G-patch domain containing 2 (A0A0D9RT49), Chlorocebus sabaeus

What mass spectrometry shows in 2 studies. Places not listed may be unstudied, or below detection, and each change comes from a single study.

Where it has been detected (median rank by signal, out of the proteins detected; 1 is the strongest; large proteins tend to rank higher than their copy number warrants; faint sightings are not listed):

  Vero E6 cells; #4000 of 6100 (1 study)
  Vero E6 cells (Chlorocebus sabaeus with Severe acute respiratory syndrome coronavirus 2); #4100 of 6100 (1 study)
  COS-7 cells; #4900 of 7900 (1 study)